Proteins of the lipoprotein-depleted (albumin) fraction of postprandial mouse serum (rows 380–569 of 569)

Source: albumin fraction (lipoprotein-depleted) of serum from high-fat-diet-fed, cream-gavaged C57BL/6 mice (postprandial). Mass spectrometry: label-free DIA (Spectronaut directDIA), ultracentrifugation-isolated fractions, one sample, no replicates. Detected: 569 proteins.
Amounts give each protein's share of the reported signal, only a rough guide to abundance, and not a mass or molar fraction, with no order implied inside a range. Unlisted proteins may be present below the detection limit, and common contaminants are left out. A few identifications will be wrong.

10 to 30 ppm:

  Cd300lg
  Col1a1
  Ctbs
  Ctsd
  Eef2
  Glo1
  H6pd
  Icam2
  Ighv5-6
  Mug2
  Pecam1
  Pgam1
  Pgm1
  Prdx6
  Vasn

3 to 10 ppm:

  Adgre5
  Adgrl4
  Ahcy
  Aldh1a1
  Aldoa
  Angpt1
  Angptl3
  Anpep
  Anxa2
  Arf3/Arf1/Arf2
  Arhgdia
  B3GNT2
  B4galnt1
  Bpifa2
  C1qb
  Calu
  Capns1
  Cat
  Cd48
  Cd84
  Cdh13
  Ces2g
  Ces3a
  Cfl1
  Cgref1
  Chga
  Chia
  Clec4f
  Cndp2
  Col18a1
  Cotl1
  Crip1
  Cstb
  Ctrl
  Ctsl
  Ctso
  Ddt
  Dkk3
  Dpp4
  Dsp
  Dspp
  Eif4a2/Eif4a1
  Eif5a
  Erap1
  Esd
  Fabp3
  Fbln5
  Fbp1
  Ganab
  Gdi2
  Gm2a
  Got1
  Gpi
  Gsr
  Gsta3
  Gstm1
  Gstp1
  H2bc7/H2bc14/H2bc3/…
  Hexb
  Hint1
  Hsp90ab1
  Hspa4
  Hyal1
  Idh1
  Igfbp6
  Ighv1-67
  Ighv13-2
  Ighv14-4
  Ighv7-4
  Igkv2-112
  Igkv5-43
  Igkv8-27
  Iglc2
  Il2rg
  Islr
  Jup
  Klk1
  Lap3
  Lgals1
  Lman2
  Lrrn4
  Lta4h
  Ltbp1
  Man2a1
  Marcks
  Mcam
  Minpp1
  Msn
  Ngp
  Nrp1
  Nucb1
  Oaf
  Olfm1
  P4hb
  Pcbd1
  Pcdh12
  Pdgfra
  Pdia3
  Pebp1
  Pepd
  Pfn1
  Pgd
  Pgk1
  Plec
  Plod1
  Plxdc2
  Pnp
  Ppic
  Psme1
  Psme2
  Ptgds
  Ptprf/Ptprd
  Rac3/Rac1/Rac2
  Rap1b
  Rbp2
  Reg1
  Rgn
  S100a4
  Sema4b
  Serpinb1a
  Sgsh
  Sh3bgrl
  Sirpa
  Slc4a1
  Tagln
  Tnc
  Tnxb
  Tuba1b/Tuba1a/Tuba1c
  Tubb4b
  Ube2n
  Usp14
  Vat1
  Vcl
  Vim
  Wdr1
  Ywhae
  Ywhag
  Ywhaz

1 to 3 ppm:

  Acp1
  Blvra
  Capn1
  Ccl8
  Cdh1
  Col6a3
  Cyb5a
  Eif5
  Fap
  Gclc
  Gstz1
  H4c1
  Heg1
  Hnrnpa2b1
  Hspg2
  Igfbp2
  Mb
  Pgls
  Prdx5
  Prkcsh
  Ptpa
  Rab1b
  Rarres2
  Rhoa
  Sele
  Spint1
  Spta1
  Sptb
  Tagln2
  Timp2
  Tpt1

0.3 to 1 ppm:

  Antxr1
  Dag1
  Igfbp7
  Ptges3
  Rab11b
  Rnase1